**Blood plasma proteome of 6-hour-old neonatal C57BL/6N mice (rows 1–481 of 2408)**

Blood was collected from the neck of newborn mice after decapitation at 6 hours of age, spun in heparinized tubes, and the plasma was digested and measured by data-independent mass spectrometry. The animals were littermates from heterozygous crosses, either wild type or lacking cytohesin-2 (Cyth2), and both genotypes are combined here. Cytohesin-2 is a guanine nucleotide exchange factor that activates ARF GTPases involved in membrane trafficking, and mice lacking it die within a day of birth.

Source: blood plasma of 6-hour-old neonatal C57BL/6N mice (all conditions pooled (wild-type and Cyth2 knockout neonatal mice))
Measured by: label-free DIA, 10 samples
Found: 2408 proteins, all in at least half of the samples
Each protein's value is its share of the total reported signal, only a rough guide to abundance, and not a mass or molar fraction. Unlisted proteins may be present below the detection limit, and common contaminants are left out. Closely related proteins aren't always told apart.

Gene name	Accession	Description	Amount (%)
Alb	P07724	Albumin	22
Afp	P02772	Alpha-fetoprotein	15
Apoa1	Q00623	Apolipoprotein A-I	8.2
Tf	Q921I1	Serotransferrin	5.8
Hbb-b1	P02088	Hemoglobin subunit beta-1	3.7
Ttr	P07309	Transthyretin	3.2
Fga	E9PV24	Fibrinogen alpha chain	3
Hba	P01942	Hemoglobin subunit alpha	2.8
Fgg	Q8VCM7	Fibrinogen gamma chain	2.7
Kng1	O08677	Kininogen-1	1.7
Apoe	P08226	Apolipoprotein E	1.5
Fgb	Q8K0E8	Fibrinogen beta chain	1.5
Pzp	Q61838	Pregnancy zone protein	1.4
Apoa4	P06728	Apolipoprotein A-IV	1.3
Ahsg	P29699	Alpha-2-HS-glycoprotein	1.3
Serpina1e	Q00898	Alpha-1-antitrypsin 1-5	1.1
Ighg/Ighg2a	P01863	Ig gamma-2A chain C region, A allele	1
Serpina1a/Serpina1c	P07758	Alpha-1-antitrypsin 1-1	1
Ighg2b	P01867	Immunoglobulin heavy constant gamma 2B	0.96
Serpina1b	P22599	Alpha-1-antitrypsin 1-2	0.86
A2m	Q6GQT1	Alpha-2-macroglobulin-P	0.77
Ambp	Q07456	Protein AMBP	0.7
C3	P01027	Complement C3	0.61
Plg	P20918	Plasminogen	0.5
Serpinf2	Q61247	Alpha-2-antiplasmin	0.5
Apoh	Q01339	Beta-2-glycoprotein 1	0.36
Serpina6	Q06770	Corticosteroid-binding globulin	0.33
Itih2	Q61703	Inter-alpha-trypsin inhibitor heavy chain H2	0.33
Igkc	P01837	Immunoglobulin kappa constant	0.31
Apob	E9Q414	Apolipoprotein B-100	0.31
Serpina1d	Q00897	Alpha-1-antitrypsin 1-4	0.29
Itih3	Q61704	Inter-alpha-trypsin inhibitor heavy chain H3	0.29
P01864	P01864	Ig gamma-2A chain C region secreted form	0.28
Apcs	P12246	Serum amyloid P-component	0.27
Hp	Q61646	Haptoglobin	0.27
Apoa2	P09813	Apolipoprotein A-II	0.26
P03987	P03987	Ig gamma-3 chain C region	0.26
Fn1	P11276	Fibronectin	0.23
Gc	P21614	Vitamin D-binding protein	0.2
Cp	Q61147	Ceruloplasmin	0.2
Actb/Actg1	P60710	Actin, cytoplasmic 1	0.2
Agt	P11859	Angiotensinogen	0.19
Gsn	P13020	Gelsolin	0.16
Itih4	A6X935	Inter alpha-trypsin inhibitor, heavy chain 4	0.15
Apom	Q9Z1R3	Apolipoprotein M	0.15
F2	P19221	Prothrombin	0.15
Fetub	Q9QXC1	Fetuin-B	0.15
Ighg1	P01868	Ig gamma-1 chain C region secreted form	0.14
Apoc3	P33622	Apolipoprotein C-III	0.14
Cfh	P06909	Complement factor H	0.14
Tuba1a	P68369	Tubulin alpha-1A chain	0.14
Cfb	P04186	Complement factor B	0.12
Adipoq	Q60994	Adiponectin	0.12
Aldoa	P05064	Fructose-bisphosphate aldolase A	0.12
Gapdh	P16858	Glyceraldehyde-3-phosphate dehydrogenase	0.12
Vtn	P29788	Vitronectin	0.12
Serping1	P97290	Plasma protease C1 inhibitor	0.12
Serpinc1	P32261	Antithrombin-III	0.11
Rbp4	Q00724	Retinol-binding protein 4	0.11
Hbb-y	P02104	Hemoglobin subunit epsilon-Y2	0.11
Ca3	P16015	Carbonic anhydrase 3	0.099
Qsox1	Q8BND5	Sulfhydryl oxidase 1	0.095
Apoc1	P34928	Apolipoprotein C-I	0.091
Ces1c	P23953	Carboxylesterase 1C	0.089
Tuba4a	P68368	Tubulin alpha-4A chain	0.079
Klkb1	P26262	Plasma kallikrein	0.078
Hgfac	Q9R098	Hepatocyte growth factor activator serine protease	0.078
Ppia	P17742	Peptidyl-prolyl cis-trans isomerase A	0.074
Cfd	P03953	Complement factor D	0.074
Serpind1	P49182	Heparin cofactor 2	0.073
Lum	P51885	Lumican	0.073
Postn	Q62009	Periostin	0.072
Fabp4	P04117	Fatty acid-binding protein, adipocyte	0.067
Gpx3	P46412	Glutathione peroxidase 3	0.066
Ldha	P06151	L-lactate dehydrogenase A chain	0.065
Tpi1	P17751	Triosephosphate isomerase	0.065
Krtdap	Q3V2T4	Keratinocyte differentiation-associated protein	0.064
Inhca	Q9DBD0	Inhibitor of carbonic anhydrase	0.062
Clu	Q06890	Clusterin	0.062
Serpina3n	Q91WP6	Serine protease inhibitor A3N	0.061
Serpina3k	P07759	Serine protease inhibitor A3K	0.06
Gpld1	O70362	Phosphatidylinositol-glycan-specific phospholipase D	0.059
Pgam1	Q9DBJ1	Phosphoglycerate mutase 1	0.057
Prdx2	Q61171	Peroxiredoxin-2	0.056
B2m	P01887	Beta-2-microglobulin	0.056
C4b	P01029	Complement C4-B	0.055
Cdh5	P55284	Cadherin-5	0.054
P01631	P01631	Ig kappa chain V-II region 26-10	0.053
Serpinf1	P97298	Pigment epithelium-derived factor	0.053
Ptgds	O09114	Prostaglandin-H2 D-isomerase	0.052
Afm	O89020	Afamin	0.052
Selenop	P70274	Selenoprotein P	0.051
Hrg	Q9ESB3	Histidine-rich glycoprotein	0.051
P01644	P01644	Ig kappa chain V-V region HP R16.7	0.05
Apoc2	Q05020	Apolipoprotein C-II	0.05
Cfi	Q61129	Complement factor I	0.049
Hspg2	Q05793	Basement membrane-specific heparan sulfate proteoglycan core protein	0.049
Pgk1	P09411	Phosphoglycerate kinase 1	0.049
Pkm	P52480	Pyruvate kinase PKM	0.049
C5	P06684	Complement C5	0.048
Ctsb	P10605	Cathepsin B	0.047
Pf4	Q9Z126	Platelet factor 4	0.047
Eno1	P17182	Alpha-enolase	0.047
Itih1	Q61702	Inter-alpha-trypsin inhibitor heavy chain H1	0.044
C1s1	Q8CG14	Complement C1s-1 subcomponent	0.044
F12	Q80YC5	Coagulation factor XII	0.044
Thbs1	P35441	Thrombospondin-1	0.043
Cst3	P21460	Cystatin-C	0.042
Ighv1-62-3/Ighv1-72	P01754	Ig heavy chain V region 1-62-3	0.042
Ca2	P00920	Carbonic anhydrase 2	0.042
Pfn1	P62962	Profilin-1	0.041
Tubb4b/Tubb5/Tubb2a/…	P68372	Tubulin beta-4B chain	0.04
Cpn2	Q9DBB9	Carboxypeptidase N subunit 2	0.04
Azgp1	Q64726	Zinc-alpha-2-glycoprotein	0.04
Lcat	P16301	Phosphatidylcholine-sterol acyltransferase	0.04
Fcn1	O70165	Ficolin-1	0.039
Cpn1	Q9JJN5	Carboxypeptidase N catalytic chain	0.039
Col3a1	P08121	Collagen alpha-1(III) chain	0.038
Crp	P14847	C-reactive protein	0.038
Ywhaz	P63101	14-3-3 protein zeta/delta	0.038
Col1a1	P11087	Collagen alpha-1(I) chain	0.038
H2-Q10	P01898	H-2 class I histocompatibility antigen, Q10 alpha chain	0.037
Clec11a	O88200	C-type lectin domain family 11 member A	0.037
Apoc4	Q61268	Apolipoprotein C-IV	0.036
Eno3	P21550	Beta-enolase	0.036
Sparcl1	P70663	SPARC-like protein 1	0.034
Csf1r	P09581	Macrophage colony-stimulating factor 1 receptor	0.034
P06330	P06330	Ig heavy chain V region AC38 205.12	0.033
Mdh1	P14152	Malate dehydrogenase, cytoplasmic	0.033
C1qb	P14106	Complement C1q subcomponent subunit B	0.033
Hspa8	P63017	Heat shock cognate 71 kDa protein	0.033
Igkv6-17	P01633	Immunoglobulin kappa chain variable 6-17	0.033
Vasn	Q9CZT5	Vasorin	0.033
C1qc	Q02105	Complement C1q subcomponent subunit C	0.033
F10	O88947	Coagulation factor X	0.032
Tfrc	Q62351	Transferrin receptor protein 1	0.032
Fabp5	Q05816	Fatty acid-binding protein 5	0.031
Ak1	Q9R0Y5	Adenylate kinase isoenzyme 1	0.03
Eef1a1	P10126	Elongation factor 1-alpha 1	0.03
Tubb5	P99024	Tubulin beta-5 chain	0.03
Pltp	P55065	Phospholipid transfer protein	0.03
Abhd14b	Q8VCR7	Putative protein-lysine deacylase ABHD14B	0.029
Hspb1	P14602	Heat shock protein beta-1	0.029
Ubb/Ubc/Rps27a/…	P0CG49	Polyubiquitin-B	0.029
Pla2g7	Q60963	Platelet-activating factor acetylhydrolase	0.029
Tcn2	O88968	Transcobalamin-2	0.029
Txn	P10639	Thioredoxin	0.028
Trap1	Q9CQN1	Heat shock protein 75 kDa, mitochondrial	0.028
C1qtnf3	Q9ES30	Complement C1q tumor necrosis factor-related protein 3	0.028
Col1a2	Q01149	Collagen alpha-2(I) chain	0.028
Pgam2	O70250	Phosphoglycerate mutase 2	0.028
Masp1	P98064	Mannan-binding lectin serine protease 1	0.028
Cpb2	Q9JHH6	Carboxypeptidase B2	0.028
Serpina10	Q8R121	Protein Z-dependent protease inhibitor	0.027
Tmsb4x/Tmsb10	P20065	Thymosin beta-4	0.027
Cfl1	P18760	Cofilin-1	0.026
Prdx1	P35700	Peroxiredoxin-1	0.026
Prpf31	Q8CCF0	U4/U6 small nuclear ribonucleoprotein Prp31	0.026
Pon1	P52430	Serum paraoxonase/arylesterase 1	0.025
C1qa	P98086	Complement C1q subcomponent subunit A	0.025
P01637	P01637	Ig kappa chain V-V region T1	0.024
Cltc	Q68FD5	Clathrin heavy chain 1	0.024
Ppic	P30412	Peptidyl-prolyl cis-trans isomerase C	0.024
Col5a1	O88207	Collagen alpha-1(V) chain	0.023
Fstl1	Q62356	Follistatin-related protein 1	0.023
Tnc	Q80YX1	Tenascin	0.023
Arhgdia	Q99PT1	Rho GDP-dissociation inhibitor 1	0.023
P01796	P01796	Ig heavy chain V-III region A4	0.023
Scgb1a1	Q06318	Uteroglobin	0.023
Gpi	P06745	Glucose-6-phosphate isomerase	0.023
Clec3b	P43025	Tetranectin	0.023
Eef2	P58252	Elongation factor 2	0.023
Pebp1	P70296	Phosphatidylethanolamine-binding protein 1	0.023
Dbi	P31786	Acyl-CoA-binding protein	0.022
Serpina3m	Q03734	Serine protease inhibitor A3M	0.022
Ifnar2	O35664	Interferon alpha/beta receptor 2	0.022
Lgals1	P16045	Galectin-1	0.021
C1ra	Q8CG16	Complement C1r-A subcomponent	0.021
Amy2a5	P00688	Pancreatic alpha-amylase 2a5	0.021
Igkv12-41	P01635	Immunoglobulin kappa chain variable 12-41	0.021
Hsp90ab1	P11499	Heat shock protein HSP 90-beta	0.021
Egfr	Q01279	Epidermal growth factor receptor	0.021
Hbz	P06467	Hemoglobin subunit zeta	0.021
Spp1	P10923	Osteopontin	0.02
Mbl2	P41317	Mannose-binding protein C	0.02
Gpd1	P13707	Glycerol-3-phosphate dehydrogenase [NAD(+)], cytoplasmic	0.02
Col12a1	Q60847	Collagen alpha-1(XII) chain	0.019
Uba5	Q8VE47	Ubiquitin-like modifier-activating enzyme 5	0.019
Ncam1	P13595	Neural cell adhesion molecule 1	0.019
Sod1	P08228	Superoxide dismutase [Cu-Zn]	0.019
Pcdh12	O55134	Protocadherin-12	0.019
Hbb-bh1	P04444	Hemoglobin subunit beta-H1	0.018
Ighv1-61	P01749	Ig heavy chain V region 3	0.018
Calm1/Calm2/Calm3	P0DP26	Calmodulin-1	0.018
Vcam1	P29533	Vascular cell adhesion protein 1	0.018
Apod	P51910	Apolipoprotein D	0.017
F13b	Q07968	Coagulation factor XIII B chain	0.017
Copg1	Q9QZE5	Coatomer subunit gamma-1	0.016
Mif	P34884	Macrophage migration inhibitory factor	0.016
Pcyox1	Q9CQF9	Prenylcysteine oxidase 1	0.016
Lbp	Q61805	Lipopolysaccharide-binding protein	0.016
P18525	P18525	Ig heavy chain V region 5-84	0.016
Ube3c	Q80U95	Ubiquitin-protein ligase E3C	0.016
Tkt	P40142	Transketolase	0.016
Serpina3g/Serpina3n	Q5I2A0	Serine protease inhibitor A3G	0.015
Igkv5-48	P01642	Immunoglobulin kappa variable 5-48	0.015
Ckb	Q04447	Creatine kinase B-type	0.015
Ran	P62827	GTP-binding nuclear protein Ran	0.015
Hpx	Q91X72	Hemopexin	0.015
C8b	Q8BH35	Complement component C8 beta chain	0.015
Igfbp1	P47876	Insulin-like growth factor-binding protein 1	0.015
Btd	Q8CIF4	Biotinidase	0.015
Gdi2	Q61598	Rab GDP dissociation inhibitor beta	0.015
Igfbp4	P47879	Insulin-like growth factor-binding protein 4	0.015
Igsf10	Q3V1M1	Immunoglobulin superfamily member 10	0.015
Vim	P20152	Vimentin	0.014
Tpt1	P63028	Translationally-controlled tumor protein	0.014
F11	Q91Y47	Coagulation factor XI	0.014
P4hb	P09103	Protein disulfide-isomerase	0.014
Tubb2a/Tubb2b	Q7TMM9	Tubulin beta-2A chain	0.014
Mmp2	P33434	72 kDa type IV collagenase	0.014
Cdh2	P15116	Cadherin-2	0.014
Igfbp2	P47877	Insulin-like growth factor-binding protein 2	0.014
Ace	P09470	Angiotensin-converting enzyme	0.014
Uba1	Q02053	Ubiquitin-like modifier-activating enzyme 1	0.014
Pglyrp2	Q8VCS0	N-acetylmuramoyl-L-alanine amidase	0.014
Rps3	P62908	Small ribosomal subunit protein uS3	0.014
Olfm1	O88998	Noelin	0.014
Cpq	Q9WVJ3	Carboxypeptidase Q	0.014
Lifr	P42703	Leukemia inhibitory factor receptor	0.013
Tgfbi	P82198	Transforming growth factor-beta-induced protein ig-h3	0.013
Col6a4	A2AX52	Collagen alpha-4(VI) chain	0.013
Ywhae	P62259	14-3-3 protein epsilon	0.013
Pi16	Q9ET66	Peptidase inhibitor 16	0.013
Rplp2	P99027	Large ribosomal subunit protein P2	0.013
Trio	Q0KL02	Triple functional domain protein	0.013
Nme2	Q01768	Nucleoside diphosphate kinase B	0.013
P01806	P01806	Ig heavy chain V region 441	0.013
Fhl1	P97447	Four and a half LIM domains protein 1	0.012
Nme1	P15532	Nucleoside diphosphate kinase A	0.012
Cd93	O89103	Complement component C1q receptor	0.012
Thbs4	Q9Z1T2	Thrombospondin-4	0.012
Hint1	P70349	Adenosine 5'-monophosphoramidase HINT1	0.012
Ctsl	P06797	Procathepsin L	0.012
Sftpd	P50404	Pulmonary surfactant-associated protein D	0.012
Eif5a	P63242	Eukaryotic translation initiation factor 5A-1	0.012
H2bc7/H2bc14/H2bc3/…	P10853	Histone H2B type 1-F/J/L	0.012
Ywhag	P61982	14-3-3 protein gamma	0.012
Sez6	Q7TSK2	Seizure protein 6	0.012
Apof	Q91V80	Apolipoprotein F	0.012
Fbln1	Q08879	Fibulin-1	0.012
Ftl1	P29391	Ferritin light chain 1	0.012
Pgm1	Q9D0F9	Phosphoglucomutase-1	0.012
Igkv9-120	P01639	Immunoglobulin kappa chain variable 9-120	0.011
Crip1	P63254	Cysteine-rich protein 1	0.011
P01654	P01654	Ig kappa chain V-III region PC 2880/PC 1229	0.011
Caprin1	Q60865	Caprin-1	0.011
Fth1	P09528	Ferritin heavy chain	0.011
Cd44	P15379	CD44 antigen	0.011
P01723	P01723	Ig lambda-1 chain V region	0.011
Nid1	P10493	Nidogen-1	0.011
Pros1	Q08761	Vitamin K-dependent protein S	0.011
Cmpk1	Q9DBP5	UMP-CMP kinase	0.011
C2	P21180	Complement C2	0.011
B4galt1	P15535	Beta-1,4-galactosyltransferase 1	0.011
Dkk3	Q9QUN9	Dickkopf-related protein 3	0.011
Tnnc2	P20801	Troponin C, skeletal muscle	0.011
Masp2	Q91WP0	Mannan-binding lectin serine protease 2	0.01
Pnliprp1	Q5BKQ4	Inactive pancreatic lipase-related protein 1	0.01
P01843	P01843	Ig lambda-1 chain C region	0.01
Prdx4	O08807	Peroxiredoxin-4	0.01
Psma4	Q9R1P0	Proteasome subunit alpha type-4	0.01
Prdx6	O08709	Peroxiredoxin-6	0.01
Shbg	P97497	Sex hormone-binding globulin	0.01
Ptprg	Q05909	Receptor-type tyrosine-protein phosphatase gamma	0.01
Idh1	O88844	Isocitrate dehydrogenase [NADP] cytoplasmic	0.0099
Myl1	P05977	Myosin light chain 1/3, skeletal muscle isoform	0.0099
Tagln2	Q9WVA4	Transgelin-2	0.0098
Serpina7	P61939	Thyroxine-binding globulin	0.0097
Prdx3	P20108	Thioredoxin-dependent peroxide reductase, mitochondrial	0.0097
Wdr1	O88342	WD repeat-containing protein 1	0.0096
Ywhaq	P68254	14-3-3 protein theta	0.0096
Pgls	Q9CQ60	6-phosphogluconolactonase	0.0095
Gstp1	P19157	Glutathione S-transferase P 1	0.0095
Psmb1	O09061	Proteasome subunit beta type-1	0.0095
Il1rap	Q61730	Interleukin-1 receptor accessory protein	0.0094
Hsp90aa1	P07901	Heat shock protein HSP 90-alpha	0.0093
Islr	Q6GU68	Immunoglobulin superfamily containing leucine-rich repeat protein	0.0093
Rpl7	P14148	Large ribosomal subunit protein uL30	0.0093
Blvrb	Q923D2	Flavin reductase (NADPH)	0.0092
Pcolce	Q61398	Procollagen C-endopeptidase enhancer 1	0.0091
Pex19	Q8VCI5	Peroxisomal biogenesis factor 19	0.009
Prdx5	P99029	Peroxiredoxin-5, mitochondrial	0.009
Hspa4	Q61316	Heat shock 70 kDa protein 4	0.009
Adamts1	P97857	A disintegrin and metalloproteinase with thrombospondin motifs 1	0.0089
Ecm1	Q61508	Extracellular matrix protein 1	0.0089
Nid2	O88322	Nidogen-2	0.0089
Clic1	Q9Z1Q5	Chloride intracellular channel protein 1	0.0089
Colec11	Q3SXB8	Collectin-11	0.0088
Ywhab	Q9CQV8	14-3-3 protein beta/alpha	0.0088
F5	O88783	Coagulation factor V	0.0087
Mfap4	Q9D1H9	Microfibril-associated glycoprotein 4	0.0087
Hspa5	P20029	Endoplasmic reticulum chaperone BiP	0.0086
Dag1	Q62165	Dystroglycan 1	0.0085
Proc	P33587	Vitamin K-dependent protein C	0.0085
Ldhb	P16125	L-lactate dehydrogenase B chain	0.0085
Blmh	Q8R016	Bleomycin hydrolase	0.0084
Man2b1	O09159	Lysosomal alpha-mannosidase	0.0084
Fbn2	Q61555	Fibrillin-2	0.0084
Robo4	Q8C310	Roundabout homolog 4	0.0083
Ndrg2	Q9QYG0	Protein NDRG2	0.0083
Pcsk9	Q80W65	Proprotein convertase subtilisin/kexin type 9	0.0082
Ctsd	P18242	Cathepsin D	0.0082
Acan	Q61282	Aggrecan core protein	0.0082
Usp5	P56399	Ubiquitin carboxyl-terminal hydrolase 5	0.0081
Lcp1	Q61233	Plastin-2	0.0081
Psma6	Q9QUM9	Proteasome subunit alpha type-6	0.0081
Ggh	Q9Z0L8	Gamma-glutamyl hydrolase	0.0081
Got1	P05201	Aspartate aminotransferase, cytoplasmic	0.008
Gpx1	P11352	Glutathione peroxidase 1	0.008
Park7	Q99LX0	Parkinson disease protein 7 homolog	0.008
Glo1	Q9CPU0	Lactoylglutathione lyase	0.008
Msln	Q61468	Mesothelin	0.0078
Nell2	Q61220	Protein kinase C-binding protein NELL2	0.0078
Eef1g	Q9D8N0	Elongation factor 1-gamma	0.0078
Cfl2	P45591	Cofilin-2	0.0078
Ugp2	Q91ZJ5	UTP--glucose-1-phosphate uridylyltransferase	0.0077
Psma5	Q9Z2U1	Proteasome subunit alpha type-5	0.0077
Mcam	Q8R2Y2	Cell surface glycoprotein MUC18	0.0077
Lman1	Q9D0F3	Protein ERGIC-53	0.0076
Kpnb1	P70168	Importin subunit beta-1	0.0076
Col15a1	O35206	Collagen alpha-1(XV) chain	0.0075
Man1a1	P45700	Mannosyl-oligosaccharide 1,2-alpha-mannosidase IA	0.0075
Cct8	P42932	T-complex protein 1 subunit theta	0.0074
Ogn	Q62000	Mimecan	0.0074
P01636	P01636	Ig kappa chain V-V region MOPC 149	0.0074
Proz	Q9CQW3	Vitamin K-dependent protein Z	0.0074
Stfa3	P35173	Stefin-3	0.0073
Rps19	Q9CZX8	Small ribosomal subunit protein eS19	0.0073
F13a1	Q8BH61	Coagulation factor XIII A chain	0.0073
C8a	Q8K182	Complement component C8 alpha chain	0.0072
Srm	Q64674	Spermidine synthase	0.0072
Atox1	O08997	Copper transport protein ATOX1	0.0071
Eef1b	O70251	Elongation factor 1-beta	0.0071
Hprt1	P00493	Hypoxanthine-guanine phosphoribosyltransferase	0.0071
Tceal7	A3KGA4	Transcription elongation factor A protein-like 7	0.0071
Psap	Q61207	Prosaposin	0.0071
Pvalb	P32848	Parvalbumin alpha	0.007
Saa4	P31532	Serum amyloid A-4 protein	0.007
Psma7	Q9Z2U0	Proteasome subunit alpha type-7	0.007
St13	Q99L47	Hsc70-interacting protein	0.007
Igf2	P09535	Insulin-like growth factor 2	0.0069
Bmp1	P98063	Bone morphogenetic protein 1	0.0069
Psma3	O70435	Proteasome subunit alpha type-3	0.0069
Myl11	P97457	Myosin regulatory light chain 11	0.0068
Ltbp4	Q8K4G1	Latent-transforming growth factor beta-binding protein 4	0.0068
C8g	Q8VCG4	Complement component C8 gamma chain	0.0068
Eif4a2/Eif4a1	P10630	Eukaryotic initiation factor 4A-II	0.0068
Pygm	Q9WUB3	Glycogen phosphorylase, muscle form	0.0068
H6pd	Q8CFX1	GDH/6PGL endoplasmic bifunctional protein	0.0068
Sod3	O09164	Extracellular superoxide dismutase [Cu-Zn]	0.0067
Pfkm	P47857	ATP-dependent 6-phosphofructokinase, muscle type	0.0067
Stfa1	P35175	Stefin-1	0.0067
Pgd	Q9DCD0	6-phosphogluconate dehydrogenase, decarboxylating	0.0067
Lyve1	Q8BHC0	Lymphatic vessel endothelial hyaluronic acid receptor 1	0.0067
Ighv1-84	P06327	Immunoglobulin heavy variable 1-84	0.0067
Rack1	P68040	Small ribosomal subunit protein RACK1	0.0066
Nap1l1	P28656	Nucleosome assembly protein 1-like 1	0.0066
Rps28	P62858	Small ribosomal subunit protein eS28	0.0066
Adgrf5	G5E8Q8	Adhesion G protein-coupled receptor F5	0.0066
Extl2	Q9ES89	Exostosin-like 2	0.0066
Lox	P28301	Protein-lysine 6-oxidase	0.0065
Vcl	Q64727	Vinculin	0.0064
Stip1	Q60864	Stress-induced-phosphoprotein 1	0.0064
Tie1	Q06806	Tyrosine-protein kinase receptor Tie-1	0.0064
Ube2n	P61089	Ubiquitin-conjugating enzyme E2 N	0.0063
Mst1	P26928	Hepatocyte growth factor-like protein	0.0063
Comp	Q9R0G6	Cartilage oligomeric matrix protein	0.0063
Fam20c	Q5MJS3	Extracellular serine/threonine protein kinase FAM20C	0.0063
Calr	P14211	Calreticulin	0.0062
Procr	Q64695	Endothelial protein C receptor	0.0062
Ptprm	P28828	Receptor-type tyrosine-protein phosphatase mu	0.0062
Amy1	P00687	Alpha-amylase 1	0.0062
Habp2	Q8K0D2	Factor VII-activating protease	0.0062
Neo1	P97798	Neogenin	0.0061
Adprh	P54923	ADP-ribosylhydrolase ARH1	0.0061
Lamb1	P02469	Laminin subunit beta-1	0.0061
Ltf	P08071	Lactotransferrin	0.0061
Igf2r	Q07113	Cation-independent mannose-6-phosphate receptor	0.0061
Rpl27a	P14115	Large ribosomal subunit protein uL15	0.006
Cryab	P23927	Alpha-crystallin B chain	0.006
Vcp	Q01853	Transitional endoplasmic reticulum ATPase	0.006
Rpl6	P47911	Large ribosomal subunit protein eL6	0.006
Pnpo	Q91XF0	Pyridoxine-5'-phosphate oxidase	0.006
Pdia3	P27773	Protein disulfide-isomerase A3	0.006
Arf4/Arf5/Arf2	P61750	ADP-ribosylation factor 4	0.006
Agrn	A2ASQ1	Agrin	0.0059
Cd248	Q91V98	Endosialin	0.0059
Ipo5	Q8BKC5	Importin-5	0.0059
Tln1	P26039	Talin-1	0.0059
Hsp90b1	P08113	Endoplasmin	0.0059
Ptms	Q9D0J8	Parathymosin	0.0058
Col2a1	P28481	Collagen alpha-1(II) chain	0.0058
Enpp2	Q9R1E6	Autotaxin	0.0058
Psma2	P49722	Proteasome subunit alpha type-2	0.0058
Psmb6	Q60692	Proteasome subunit beta type-6	0.0058
Col11a1	Q61245	Collagen alpha-1(XI) chain	0.0057
Mbl1	P39039	Mannose-binding protein A	0.0057
Colec10	Q8CF98	Collectin-10	0.0057
Msn	P26041	Moesin	0.0057
Orm1	Q60590	Alpha-1-acid glycoprotein 1	0.0057
Rpl26	P61255	Large ribosomal subunit protein uL24	0.0056
Rps10	P63325	Small ribosomal subunit protein eS10	0.0056
Dstn	Q9R0P5	Destrin	0.0056
Adgre5	Q9Z0M6	Adhesion G protein-coupled receptor E5	0.0056
Spp2	Q8K1I3	Secreted phosphoprotein 24	0.0056
Tubb6	Q922F4	Tubulin beta-6 chain	0.0056
Fap	P97321	Prolyl endopeptidase FAP	0.0056
S100a11	P50543	Protein S100-A11	0.0056
Acp1	Q9D358	Low molecular weight phosphotyrosine protein phosphatase	0.0056
Bin1	O08539	Myc box-dependent-interacting protein 1	0.0055
Rnh1	Q91VI7	Ribonuclease inhibitor	0.0055
Eif4a1	P60843	Eukaryotic initiation factor 4A-I	0.0055
Serpinh1	P19324	Serpin H1	0.0055
Cat	P24270	Catalase	0.0055
Rac1	P63001	Ras-related C3 botulinum toxin substrate 1	0.0055
Gamt	O35969	Guanidinoacetate N-methyltransferase	0.0055
Ranbp1	P34022	Ran-specific GTPase-activating protein	0.0054
Rpl9	P51410	Large ribosomal subunit protein uL6	0.0054
Tubb3	Q9ERD7	Tubulin beta-3 chain	0.0054
Fam3c	Q91VU0	Protein FAM3C	0.0054
Csrp3	P50462	Cysteine and glycine-rich protein 3	0.0054
Selenbp1	P17563	Methanethiol oxidase	0.0054
Vwf	Q8CIZ8	von Willebrand factor	0.0054
Bgn	P28653	Biglycan	0.0054
Ube2v1/Ube2v2	Q9CZY3	Ubiquitin-conjugating enzyme E2 variant 1	0.0053
Bin2/Bin1	D3Z6Q9	Bridging integrator 2	0.0053
Akr1b1	P45376	Aldo-keto reductase family 1 member B1	0.0053
Eef1d	P57776	Elongation factor 1-delta	0.0053
S100a6	P14069	Protein S100-A6	0.0053
Ptges3	Q9R0Q7	Prostaglandin E synthase 3	0.0052
Nans	Q99J77	N-acetylneuraminate-9-phosphate synthase	0.0052
Rpsa	P14206	Small ribosomal subunit protein uS2	0.0052
Plod1	Q9R0E2	Procollagen-lysine,2-oxoglutarate 5-dioxygenase 1	0.0052
Slc4a1	P04919	Band 3 anion transport protein	0.0052
Tppp3	Q9CRB6	Tubulin polymerization-promoting protein family member 3	0.0052
Flt4	P35917	Vascular endothelial growth factor receptor 3	0.0051
Ahsp	Q9CY02	Alpha-hemoglobin-stabilizing protein	0.0051
Col6a1	Q04857	Collagen alpha-1(VI) chain	0.0051
Lamp2	P17047	Lysosome-associated membrane glycoprotein 2	0.0051
Col11a2	Q64739	Collagen alpha-2(XI) chain	0.0051
Fgfr1	P16092	Fibroblast growth factor receptor 1	0.0051
Cdh1	P09803	Cadherin-1	0.0051
Ctss	O70370	Cathepsin S	0.005
Arpc4	P59999	Actin-related protein 2/3 complex subunit 4	0.005
Plxdc2	Q9DC11	Plexin domain-containing protein 2	0.005
Psmb4	P99026	Proteasome subunit beta type-4	0.005
Atp6ap1	Q9R1Q9	V-type proton ATPase subunit S1	0.005
Atic	Q9CWJ9	Bifunctional purine biosynthesis protein ATIC	0.005
Psmb2	Q9R1P3	Proteasome subunit beta type-2	0.005
Hapln1	Q9QUP5	Hyaluronan and proteoglycan link protein 1	0.005
Adam12	Q61824	Disintegrin and metalloproteinase domain-containing protein 12	0.005
Col18a1	P39061	Collagen alpha-1(XVIII) chain	0.0049
Fgl1	Q71KU9	Fibrinogen-like protein 1	0.0049
Ctsz	Q9WUU7	Cathepsin Z	0.0049
Pxdn	Q3UQ28	Peroxidasin homolog	0.0049
Muc19	Q6JHY2	Submandibular gland protein C	0.0049
Glrx3	Q9CQM9	Glutaredoxin-3	0.0048
Rpl23a	P62751	Large ribosomal subunit protein uL23	0.0048
Alad	P10518	Delta-aminolevulinic acid dehydratase	0.0048
Cthrc1	Q9D1D6	Collagen triple helix repeat-containing protein 1	0.0048
Angptl2	Q9R045	Angiopoietin-related protein 2	0.0048
Rap1a/Rap1b	P62835	Ras-related protein Rap-1A	0.0048
Asns	Q61024	Asparagine synthetase [glutamine-hydrolyzing]	0.0048
Heg1	E9Q7X6	Protein HEG homolog 1	0.0048
Rpl18	P35980	Large ribosomal subunit protein eL18	0.0047
Dsg2	O55111	Desmoglein-2	0.0047
Npl	Q9DCJ9	N-acetylneuraminate lyase	0.0047
Dpysl2	O08553	Dihydropyrimidinase-related protein 2	0.0047
Psma1	Q9R1P4	Proteasome subunit alpha type-1	0.0047
Txndc17	Q9CQM5	Thioredoxin domain-containing protein 17	0.0047

Alpha-fetoprotein ranks just below albumin, as expected in plasma drawn only hours after birth, when this fetal protein is still circulating at high levels. Fibrinogen chains are prominent because heparin plasma retains clotting proteins. The hemoglobin chains probably come from red cells that lysed during collection of blood from the decapitation site.